KANK3, ANK_REP_REGION domain-containing protein in Gallus gallus

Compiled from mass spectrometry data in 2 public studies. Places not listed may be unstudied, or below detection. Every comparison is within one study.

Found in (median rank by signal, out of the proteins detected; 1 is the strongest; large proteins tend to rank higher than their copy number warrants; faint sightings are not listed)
- liver; no. 3000 of 5300 (1 study)

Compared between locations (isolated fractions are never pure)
- migrasomes (collagen) vs cell body, in Gallus gallus embryo cells: 1.8x higher (n=3)
- migrasomes (trypsin) vs cell body, in Gallus gallus embryo cells: 1.6x higher (n=2)